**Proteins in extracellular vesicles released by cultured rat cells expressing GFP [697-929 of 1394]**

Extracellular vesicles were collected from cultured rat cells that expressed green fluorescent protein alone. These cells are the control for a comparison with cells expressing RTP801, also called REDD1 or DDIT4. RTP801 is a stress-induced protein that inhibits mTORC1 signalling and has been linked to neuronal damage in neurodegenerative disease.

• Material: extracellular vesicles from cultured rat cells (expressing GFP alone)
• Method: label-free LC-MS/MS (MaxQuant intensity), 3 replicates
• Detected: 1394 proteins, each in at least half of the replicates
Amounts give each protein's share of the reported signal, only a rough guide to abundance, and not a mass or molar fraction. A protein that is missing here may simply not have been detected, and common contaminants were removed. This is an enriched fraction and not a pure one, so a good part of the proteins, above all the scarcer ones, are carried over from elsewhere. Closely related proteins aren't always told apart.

Receptor-type tyrosine-protein phosphatase alpha (Ptpra): 110 ppm, found in 2 of 3, known location: cell membrane and cell junction; DNA topoisomerase 2-alpha (Top2a): 110 ppm, found in 2 of 3, known location: cytoplasm and nucleus; Protein RUFY3 (Rufy3): 110 ppm, known location: cytoplasm and endomembrane system; Phytanoyl-CoA hydroxylase-interacting protein-like (Phyhipl): 110 ppm; Leukotriene A-4 hydrolase (Lta4h): 110 ppm, known location: cytoplasm; Glutaredoxin-3 (Glrx3): 110 ppm, known location: cytoplasm and cytosol; Cadherin-2 (Cdh2): 110 ppm, found in 2 of 3, known location: cell membrane and sarcolemma; Large ribosomal subunit protein eL32 (Rpl32): 110 ppm, known location: cytoplasm; Eukaryotic translation initiation factor 5B (Eif5b): 110 ppm, known location: cytoplasm; Endophilin-B1 (Sh3glb1): 110 ppm, known location: cytoplasm and Golgi; Superkiller complex protein 8 (Skic8): 110 ppm, found in 2 of 3, known location: nucleus and cytoplasm; Alpha-2,8-sialyltransferase 8B (St8sia2): 110 ppm, known location: Golgi and secreted; Adenylate kinase isoenzyme 1 (Ak1): 100 ppm, known location: cytoplasm; Syntaxin-12 (Stx12): 100 ppm, known location: endosome membrane and Golgi; Nucleosome assembly protein 1-like 1 (Nap1l1): 100 ppm, known location: nucleus and melanosome; Elongin-C (Eloc): 100 ppm, known location: nucleus; Cytoplasmic dynein 1 light intermediate chain 2 (Dync1li2): 100 ppm, known location: cytoplasm and cytoskeleton; Large ribosomal subunit protein uL29 (Rpl35): 100 ppm, known location: cytoplasm; Dolichyl-diphosphooligosaccharide--protein glycosyltransferase subunit 2 (Rpn2): 100 ppm, found in 2 of 3, known location: endoplasmic reticulum; Cytochrome b-c1 complex subunit 1, mitochondrial (Uqcrc1): 100 ppm, known location: mitochondrion; Charged multivesicular body protein 5 (Chmp5): 100 ppm, known location: cytoplasm and cytosol.
3-mercaptopyruvate sulfurtransferase (Mpst): 100 ppm, known location: cytoplasm and mitochondrion; GTPase NRas (Nras): 100 ppm, known location: cell membrane and Golgi; Serine/threonine-protein kinase TAO1 (Taok1): 100 ppm, known location: cytoplasm; UMP-CMP kinase (Cmpk1): 99 ppm, known location: nucleus and cytoplasm; Phospholipid phosphatase-related protein type 4 (Plppr4): 99 ppm, found in 2 of 3, known location: postsynaptic density membrane; Tyrosine-protein phosphatase non-receptor type 23 (Ptpn23): 99 ppm, known location: nucleus and cytoplasm; Guanine nucleotide-binding protein subunit alpha-11 (Gna11): 99 ppm, found in 2 of 3, known location: cell membrane and cytoplasm; Large ribosomal subunit protein uL15 (Rpl27a): 99 ppm, known location: cytoplasm; DnaJ homolog subfamily C member 5 (Dnajc5): 98 ppm, known location: cytoplasm and cytosol; Serine/threonine-protein phosphatase 6 catalytic subunit (Ppp6c): 98 ppm, found in 2 of 3, known location: mitochondrion and cytoplasm; Enoyl-CoA hydratase, mitochondrial (Echs1): 98 ppm, known location: mitochondrion; COP9 signalosome complex subunit 3 (Cops3): 98 ppm, known location: cytoplasm and nucleus; Calsyntenin-1 (Clstn1): 96 ppm, known location: postsynaptic cell membrane and endoplasmic reticulum; Ras-related protein Rab-4B (Rab4b): 96 ppm, known location: cell membrane and early endosome membrane; Isocitrate dehydrogenase [NADP], mitochondrial (Idh2): 96 ppm, known location: mitochondrion; Mitogen-activated protein kinase 3 (Mapk3): 95 ppm, known location: cytoplasm and nucleus; Coiled-coil domain-containing protein 50 (Ccdc50): 95 ppm, found in 2 of 3; Cytochrome c, somatic (Cycs): 95 ppm, known location: mitochondrion; Cytosol aminopeptidase (Lap3): 94 ppm, known location: cytoplasm; Platelet-activating factor acetylhydrolase IB subunit alpha2 (Pafah1b2): 94 ppm, found in 2 of 3, known location: cytoplasm; Chromodomain-helicase-DNA-binding protein 5 (Chd5): 94 ppm, known location: nucleus and chromosome.
Methylosome protein WDR77 (Wdr77): 94 ppm, known location: nucleus and cytoplasm; Cation-dependent mannose-6-phosphate receptor (M6pr): 93 ppm, found in 2 of 3, known location: lysosome; Growth/differentiation factor 11 (Gdf11): 93 ppm, known location: secreted; Metalloproteinase inhibitor 3 (Timp3): 93 ppm, known location: secreted and extracellular space; Beta-1,4 N-acetylgalactosaminyltransferase 1 (B4galnt1): 93 ppm, known location: Golgi; Omega-amidase NIT2 (Nit2): 93 ppm, known location: cytoplasm; Malignant T-cell-amplified sequence 1 (Mcts1): 93 ppm, known location: cytoplasm; Protein transport protein Sec31A (Sec31a): 92 ppm, known location: cytoplasm and cytoplasmic vesicle; Twinfilin-1 (Twf1): 92 ppm, known location: cytoplasm and cytoskeleton; CD151 antigen (Cd151): 91 ppm, found in 2 of 3, known location: cell membrane; Mesencephalic astrocyte-derived neurotrophic factor (Manf): 91 ppm, known location: secreted and endoplasmic reticulum; Isopentenyl-diphosphate Delta-isomerase 1 (Idi1): 91 ppm, known location: peroxisome; SRC kinase signaling inhibitor 1 (Srcin1): 91 ppm, found in 2 of 3, known location: cytoplasm and cytoskeleton; Cullin-5 (Cul5): 90 ppm, found in 2 of 3, known location: nucleus; Prefoldin subunit 2 (Pfdn2): 90 ppm, found in 2 of 3, known location: nucleus and cytoplasm; Lanosterol synthase (Lss): 90 ppm, known location: endoplasmic reticulum; Low molecular weight phosphotyrosine protein phosphatase (Acp1): 90 ppm, known location: cytoplasm; Vacuolar protein sorting-associated protein 45 (Vps45): 90 ppm, found in 2 of 3, known location: Golgi and endosome membrane; Striatin-3 (Strn3): 89 ppm, known location: cytoplasm and membrane; Nicastrin (Ncstn): 89 ppm, known location: membrane and cytoplasmic vesicle membrane; Clathrin coat assembly protein AP180 (Snap91): 89 ppm, known location: cell membrane and membrane.
E3 ubiquitin-protein ligase MGRN1 (Mgrn1): 89 ppm, found in 2 of 3, known location: cytoplasm and cytosol; Large ribosomal subunit protein eL21 (Rpl21): 88 ppm, found in 2 of 3, known location: cytoplasm and cytosol; Guanine nucleotide-binding protein subunit alpha-13 (Gna13): 88 ppm, found in 2 of 3, known location: membrane and melanosome; Phosphatidylinositol transfer protein alpha isoform (Pitpna): 87 ppm, known location: cytoplasm and nucleus; Synapsin-1 (Syn1): 87 ppm, known location: synapse and Golgi; Host cell factor 1 (Hcfc1): 87 ppm, known location: cytoplasm and nucleus; T-cell immunomodulatory protein (Itfg1): 87 ppm, found in 2 of 3, known location: secreted and cell membrane; Lysosome membrane protein 2 (Scarb2): 87 ppm, known location: lysosome; Serine/threonine-protein kinase DCLK1 (Dclk1): 87 ppm; Glycogen synthase kinase-3 alpha (Gsk3a): 86 ppm; Vacuolar protein-sorting-associated protein 25 (Vps25): 85 ppm, known location: cytoplasm and endosome membrane; Integral membrane protein 2C (Itm2c): 85 ppm, found in 2 of 3, known location: lysosome and cell membrane; Dipeptidyl peptidase 3 (Dpp3): 85 ppm, known location: cytoplasm; Propionyl-CoA carboxylase alpha chain, mitochondrial (Pcca): 85 ppm, known location: mitochondrion; Myotrophin (Mtpn): 85 ppm, known location: cytoplasm and nucleus; 1-phosphatidylinositol 4,5-bisphosphate phosphodiesterase beta-1 (Plcb1): 85 ppm, known location: nucleus and cytoplasm; Cleavage and polyadenylation specificity factor subunit 5 (Nudt21): 84 ppm, known location: nucleus and cytoplasm; ADP-ribosylation factor-like protein 8B (Arl8b): 84 ppm, known location: late endosome membrane and lysosome; ATPase Get3 (Get3): 84 ppm, found in 2 of 3, known location: cytoplasm and endoplasmic reticulum; Guanine nucleotide-binding protein G(i) subunit alpha-1 (Gnai1): 84 ppm, known location: nucleus and cytoplasm; Protein lin-7 homolog C (Lin7c): 83 ppm, found in 2 of 3, known location: cell membrane and basolateral cell membrane.
Guanine nucleotide-binding protein subunit beta-4 (Gnb4): 83 ppm; Thioredoxin-like protein 1 (Txnl1): 83 ppm, found in 2 of 3, known location: cytoplasm and nucleus; Filamin-C (Flnc): 83 ppm, known location: cytoplasm and membrane; Isoamyl acetate-hydrolyzing esterase 1 homolog (Iah1): 83 ppm; Transgelin-2 (Tagln2): 83 ppm, found in 2 of 3; Secernin-1 (Scrn1): 82 ppm, known location: cytoplasm; FACT complex subunit SSRP1 (Ssrp1): 82 ppm, found in 2 of 3, known location: nucleus and chromosome; Serine/threonine-protein kinase BRSK1 (Brsk1): 82 ppm, known location: cytoplasm and nucleus; Lysosome-associated membrane glycoprotein 2 (Lamp2): 81 ppm, found in 2 of 3, known location: lysosome and endosome membrane; NT-3 growth factor receptor (Ntrk3): 81 ppm, known location: membrane; Threonine--tRNA ligase 1, cytoplasmic (Tars1): 81 ppm, known location: cytoplasm; Alpha-2-macroglobulin receptor-associated protein (Lrpap1): 81 ppm, found in 2 of 3, known location: rough endoplasmic reticulum lumen and endoplasmic reticulum; 2-iminobutanoate/2-iminopropanoate deaminase (Rida): 80 ppm, known location: cytoplasm and nucleus; S-adenosylhomocysteine hydrolase-like protein 1 (Ahcyl1): 80 ppm, found in 2 of 3, known location: endoplasmic reticulum and cytoplasm; Fumarylacetoacetase (Fah): 80 ppm; Gamma-aminobutyric acid receptor-associated protein-like 2 (Gabarapl2): 80 ppm, known location: cytoplasmic vesicle and autophagosome; Synaptojanin-1 (Synj1): 80 ppm, known location: membrane and cytoplasm; Protein NDRG2 (Ndrg2): 79 ppm, known location: cytoplasm and perinuclear region; eIF5-mimic protein 2 (Bzw1): 79 ppm; Small glutamine-rich tetratricopeptide repeat-containing protein alpha (Sgta): 79 ppm, known location: cytoplasm and nucleus; Neural cell adhesion molecule L1 (L1cam): 79 ppm, known location: cell membrane and cell projection.
ADP-ribosylation factor 6 (Arf6): 78 ppm, known location: cytoplasm and cytosol; E3 ubiquitin-protein ligase UBR4 (Ubr4): 78 ppm, known location: cytoplasm and cytoskeleton; Dual specificity mitogen-activated protein kinase kinase 1 (Map2k1): 78 ppm, found in 2 of 3, known location: cytoplasm and cytoskeleton; Y-box-binding protein 1 (Ybx1/Ybx3): 78 ppm, known location: cytoplasm and nucleus; Serine/threonine-protein phosphatase PP1-gamma catalytic subunit (Ppp1cc): 78 ppm, known location: cytoplasm and nucleus; Slit homolog 2 protein (Slit2): 77 ppm, known location: secreted; Neuronal calcium sensor 1 (NCS1): 77 ppm, known location: Golgi and postsynaptic density; Glutathione S-transferase omega-1 (Gsto1): 77 ppm, known location: cytoplasm and cytosol; Shootin-1 (Shtn1): 77 ppm, known location: perikaryon and cell projection; Agrin (Agrn): 76 ppm, found in 2 of 3, known location: synapse and cell membrane; Ubiquitin carboxyl-terminal hydrolase 10 (Usp10): 75 ppm, found in 2 of 3, known location: cytoplasm and nucleus; Reticulocalbin-2 (Rcn2): 75 ppm, found in 2 of 3, known location: endoplasmic reticulum; Hypoxanthine-guanine phosphoribosyltransferase (Hprt1): 75 ppm, known location: cytoplasm; Serine incorporator 5 (Serinc5): 75 ppm, found in 2 of 3, known location: cell membrane; Acidic leucine-rich nuclear phosphoprotein 32 family member A (Anp32a): 74 ppm, known location: nucleus and cytoplasm; m7GpppX diphosphatase (Dcps): 74 ppm, found in 2 of 3, known location: cytoplasm and nucleus; Isochorismatase domain-containing protein 1 (Isoc1): 74 ppm; Latexin (Lxn): 73 ppm, known location: cytoplasm; Structural maintenance of chromosomes protein 1A (Smc1a): 73 ppm, found in 2 of 3, known location: nucleus and chromosome; Casein kinase I isoform alpha (Csnk1a1): 73 ppm, found in 2 of 3, known location: cytoplasm and cytoskeleton; Sodium-coupled neutral amino acid transporter 3 (Slc38a3): 73 ppm, found in 2 of 3, known location: cell membrane and basolateral cell membrane.
Attractin (Atrn): 72 ppm, found in 2 of 3, known location: cell membrane and secreted; Eukaryotic peptide chain release factor subunit 1 (Etf1): 72 ppm, found in 2 of 3, known location: cytoplasm; Sterol carrier protein 2 (Scp2): 72 ppm, known location: peroxisome and cytoplasm; Cadherin EGF LAG seven-pass G-type receptor 2 (Celsr2): 71 ppm, known location: cell membrane; MYG1 exonuclease (Myg1): 71 ppm, known location: nucleus and nucleoplasm; Serine/threonine-protein kinase PAK 2 (Pak2): 71 ppm, known location: cytoplasm and nucleus; Alpha-tubulin N-acetyltransferase 1 (Atat1): 70 ppm, known location: cytoplasm and membrane; Tsukushi (Tsku): 70 ppm, found in 2 of 3, known location: secreted; Gamma-glutamyl hydrolase (Ggh): 70 ppm, found in 2 of 3, known location: secreted and extracellular space; Interferon-inducible double-stranded RNA-dependent protein kinase activator A (Prkra): 70 ppm, known location: cytoplasm and perinuclear region; Eukaryotic translation initiation factor 5 (Eif5): 69 ppm, found in 2 of 3, known location: cytoplasm; Scaffold protein ILK (Ilk): 69 ppm, known location: cell junction and focal adhesion; Polypyrimidine tract-binding protein 1 (Ptbp1): 69 ppm, known location: nucleus; Proteasome activator complex subunit 1 (Psme1): 68 ppm; Glutamate receptor ionotropic, NMDA 1 (Grin1): 68 ppm, found in 2 of 3, known location: cell membrane and postsynaptic cell membrane; Actin-like protein 6B (Actl6b): 68 ppm, known location: nucleus; Glial fibrillary acidic protein (Gfap): 68 ppm, known location: cytoplasm; ADP/ATP translocase 2 (Slc25a5): 67 ppm, found in 2 of 3, known location: mitochondrion and membrane; Inosine triphosphate pyrophosphatase (Itpa): 67 ppm, known location: cytoplasm; Aminopeptidase B (Rnpep): 67 ppm, known location: secreted; Proteasomal ubiquitin receptor ADRM1 (Adrm1): 67 ppm, known location: cytoplasm and nucleus.
DNA repair nuclease/redox regulator APEX1 (Apex1): 66 ppm, found in 2 of 3, known location: nucleus and nucleolus; Roundabout homolog 1 (Robo1): 66 ppm, found in 2 of 3, known location: cell membrane and cell projection; Neogenin (Neo1): 65 ppm, found in 2 of 3, known location: cell membrane; Aminoacyl tRNA synthase complex-interacting multifunctional protein 2 (Aimp2): 65 ppm, found in 2 of 3, known location: cytoplasm and cytosol; Copine-1 (Cpne1): 65 ppm, found in 2 of 3, known location: nucleus and cytoplasm; Band 4.1-like protein 1 (Epb41l1): 65 ppm, known location: cytoplasm and cytoskeleton; Amyloid-beta precursor protein (App): 65 ppm, known location: cell membrane and membrane; ADP-sugar pyrophosphatase (Nudt5): 64 ppm, known location: nucleus; Flap endonuclease 1 (Fen1): 64 ppm, known location: nucleus and nucleolus; eIF5-mimic protein 1 (Bzw2): 64 ppm, known location: cytoplasm; Transmembrane emp24 domain-containing protein 10 (Tmed10): 64 ppm, found in 2 of 3, known location: endoplasmic reticulum and Golgi; Protein SET (Set): 63 ppm, known location: cytoplasm and cytosol; Peflin (Pef1): 63 ppm, found in 2 of 3, known location: cytoplasm and endoplasmic reticulum; EH domain-containing protein 3 (Ehd3): 63 ppm, known location: recycling endosome membrane and cell membrane; Heterochromatin protein 1-binding protein 3 (Hp1bp3): 63 ppm, known location: nucleus and chromosome; Delta-aminolevulinic acid dehydratase (Alad): 63 ppm, known location: cytoplasm and cytosol; Low-density lipoprotein receptor (Ldlr): 63 ppm, known location: cell membrane and membrane; N-acylneuraminate cytidylyltransferase (Cmas): 63 ppm, found in 2 of 3, known location: nucleus; Ubiquitin carboxyl-terminal hydrolase 7 (Usp7): 62 ppm, found in 2 of 3, known location: nucleus and cytoplasm; LIM/homeobox protein Lhx5 (Lhx5/Lhx1): 62 ppm, found in 2 of 3, known location: nucleus; Sortilin (Sort1): 62 ppm, found in 2 of 3, known location: Golgi and endosome membrane.
Glycine amidinotransferase, mitochondrial (Gatm): 62 ppm, known location: mitochondrion; Branched-chain-amino-acid aminotransferase, cytosolic (Bcat1): 62 ppm, known location: cytoplasm; Synaptic vesicle glycoprotein 2A (Sv2a): 62 ppm, known location: presynapse and cytoplasmic vesicle; Transformer-2 protein homolog beta (Tra2b): 62 ppm, known location: nucleus; 6-phosphogluconolactonase (Pgls): 62 ppm, known location: cytoplasm; Inward rectifier potassium channel 2 (Kcnj2/Kcnj12/Kcnj4/…): 61 ppm, found in 2 of 3, known location: cell membrane and sarcolemma; Ras-related protein M-Ras (Mras): 61 ppm, found in 2 of 3, known location: cell membrane; Myosin regulatory light chain 12B (Myl12b/Rlc-a/Myl9): 61 ppm; 10 kDa heat shock protein, mitochondrial (Hspe1): 60 ppm, known location: mitochondrion; Collagen alpha-1(II) chain (Col2a1): 60 ppm, found in 2 of 3, known location: secreted and extracellular space; WD40 repeat-containing protein SMU1 (Smu1): 60 ppm, found in 2 of 3, known location: cytoplasm and nucleus; Protocadherin alpha-4 (Pcdha4): 59 ppm, known location: cell membrane; Large ribosomal subunit protein eL38 (Rpl38): 59 ppm, found in 2 of 3, known location: cytoplasm; Neurochondrin (Ncdn): 59 ppm, known location: cytoplasm and cytosol; Striatin (Strn): 59 ppm, known location: cytoplasm and membrane; Septin-5 (Septin5): 59 ppm, found in 2 of 3, known location: cytoplasm and cytoskeleton; Phosphoserine phosphatase (Psph): 58 ppm, found in 2 of 3, known location: cytoplasm and cytosol; High mobility group protein B1 (Hmgb1): 57 ppm, found in 2 of 3, known location: nucleus and cytoplasm; Galactosylgalactosylxylosylprotein 3-beta-glucuronosyltransferase 1 (B3gat1): 57 ppm, found in 2 of 3, known location: Golgi and secreted; Excitatory amino acid transporter 2 (Slc1a2): 57 ppm, known location: cell membrane; Nardilysin (Nrdc): 57 ppm, found in 2 of 3, known location: mitochondrion and cell projection.
C-terminal-binding protein 2 (Ctbp2): 57 ppm, found in 2 of 3, known location: nucleus and synapse; Aldehyde oxidase 1 (Aox1): 57 ppm, known location: cytoplasm; Mannan-binding lectin serine protease 1 (Masp1): 56 ppm, known location: secreted; Low-density lipoprotein receptor-related protein 2 (Lrp2): 56 ppm, found in 2 of 3, known location: apical cell membrane and endosome lumen; Ethylmalonyl-CoA decarboxylase (Echdc1): 56 ppm, known location: cytoplasm and cytosol; Dihydrolipoyllysine-residue succinyltransferase component of 2-oxoglutarate dehydrogenase complex, mitochondrial (Dlst): 56 ppm, found in 2 of 3, known location: mitochondrion and nucleus; Calponin-3 (Cnn3): 56 ppm; Neuroligin-2 (Nlgn2): 56 ppm, known location: cell membrane and postsynaptic cell membrane; Very-long-chain enoyl-CoA reductase (Tecr): 56 ppm, found in 2 of 3, known location: endoplasmic reticulum; Cortactin-binding protein 2 (Cttnbp2): 56 ppm, found in 2 of 3, known location: cytoplasm and cell cortex; Arrestin domain-containing protein 1 (Arrdc1): 55 ppm, known location: cell membrane; Actin-related protein 2/3 complex subunit 5-like protein (Arpc5l): 55 ppm, known location: cytoplasm and cytoskeleton; Coiled-coil and C2 domain-containing protein 1A (Cc2d1a): 55 ppm, known location: cytoplasm and nucleus; Protein kinase C-binding protein NELL2 (Nell2): 55 ppm, known location: secreted and cytoplasm; Transgelin-3 (Tagln3): 55 ppm; Sorting nexin-1 (Snx1): 55 ppm, known location: endosome membrane and Golgi; Cell adhesion molecule 3 (Cadm3): 54 ppm, found in 2 of 3, known location: cell membrane and cell junction; Cullin-3 (Cul3): 54 ppm, known location: nucleus and Golgi; Activated RNA polymerase II transcriptional coactivator p15 (Sub1): 53 ppm, known location: nucleus; Tumor protein p63-regulated gene 1-like protein (Tprg1l): 53 ppm, known location: cytoplasmic vesicle and secretory vesicle; Protein SEC13 homolog (Sec13): 53 ppm, known location: cytoplasmic vesicle and copii-coated vesicle membrane.
Aflatoxin B1 aldehyde reductase member 2 (Akr7a2): 52 ppm, found in 2 of 3, known location: mitochondrion and Golgi; Ankyrin repeat domain-containing protein 46 (Ankrd46): 52 ppm, found in 2 of 3, known location: membrane; Phosphofurin acidic cluster sorting protein 1 (Pacs1): 52 ppm, known location: Golgi; ELKS/Rab6-interacting/CAST family member 1 (Erc1): 52 ppm, found in 2 of 3, known location: cytoplasm and cytoskeleton; Histone-arginine methyltransferase CARM1 (Carm1): 52 ppm, found in 2 of 3, known location: nucleus and cytoplasm; Diphosphoinositol polyphosphate phosphohydrolase 1 (Nudt3): 52 ppm, known location: cytoplasm and nucleus; Amidophosphoribosyltransferase (Ppat): 52 ppm; Glutathione S-transferase LANCL1 (Lancl1): 52 ppm, known location: cytoplasm and cell membrane; Septin-8 (Septin8): 52 ppm, found in 2 of 3, known location: cytoplasm and cytoskeleton; Endoplasmic reticulum metallopeptidase 1 (Ermp1): 51 ppm, found in 2 of 3, known location: endoplasmic reticulum; Lysosomal acid phosphatase (Acp2): 51 ppm, found in 2 of 3, known location: lysosome; Gamma-aminobutyric acid receptor subunit alpha-2 (Gabra2): 51 ppm, known location: postsynaptic cell membrane and cell membrane; Noelin-2 (Olfm2): 51 ppm, found in 2 of 3, known location: secreted and synapse; Calcyclin-binding protein (Cacybp): 51 ppm, found in 2 of 3, known location: nucleus and cytoplasm; DnaJ homolog subfamily B member 6 (Dnajb6): 51 ppm, known location: cytoplasm and perinuclear region; Stathmin-3 (Stmn3): 51 ppm, found in 2 of 3, known location: Golgi and cell projection; ELAV-like protein 2 (Elavl2): 50 ppm, found in 2 of 3; Very low-density lipoprotein receptor (Vldlr): 50 ppm, known location: membrane and clathrin-coated pit; COP9 signalosome complex subunit 1 (Gps1): 50 ppm, found in 2 of 3, known location: cytoplasm and nucleus; N-alpha-acetyltransferase 11 (Naa11): 50 ppm, found in 2 of 3, known location: cytoplasm and nucleus; Sodium/potassium-transporting ATPase subunit beta-2 (Atp1b2): 50 ppm, known location: cell membrane.
mRNA cap guanine-N(7) methyltransferase (Rnmt): 50 ppm, known location: nucleus; ATP synthase peripheral stalk subunit OSCP, mitochondrial (Atp5po): 50 ppm, known location: mitochondrion.